HexCer 40:0;O3

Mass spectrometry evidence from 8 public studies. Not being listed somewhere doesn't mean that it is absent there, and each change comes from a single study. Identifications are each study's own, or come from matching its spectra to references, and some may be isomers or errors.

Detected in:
• tongue (Homo sapiens) — 1 study
• stool (Homo sapiens) — 1 study
• HT-29 spheroids (Homo sapiens) — 1 study
• RCC4 cells (Homo sapiens) — 1 study
• adrenal gland (Mus musculus) — 1 study
• ear skin (Mus musculus) — 1 study
• skeletal muscle (Mus musculus) — 1 study
• optic nerve (Mus musculus) — 1 study
• liver (Mus musculus) — 1 study

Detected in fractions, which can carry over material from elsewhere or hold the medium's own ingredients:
• skeletal muscle, mitochondria (Mus musculus) — 1 study